Dynamin N-terminal domain-containing protein (SAUSA300_1333), Staphylococcus aureus [A0A0H2XKF4]

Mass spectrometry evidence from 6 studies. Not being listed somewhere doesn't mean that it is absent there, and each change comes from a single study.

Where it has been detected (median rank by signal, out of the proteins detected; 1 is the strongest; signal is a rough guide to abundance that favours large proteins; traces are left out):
- cultured cells [rank 680 of 1500 (5 studies, 500 to 880)]

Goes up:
- Staphylococcus aureus JE2 (MRSA) cultures grown on agar; growth on bovine serum vs growth on BHI: 2.4-fold (n=5)
- Staphylococcus aureus JE2 (MRSA) cultures grown on agar; growth in milk vs growth on BHI: 2.3-fold (n=5)

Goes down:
- Staphylococcus aureus USA300 JE2 cultures in BHI broth; cefazolin (16 µg/mL) vs untreated: 2.9-fold (n=3)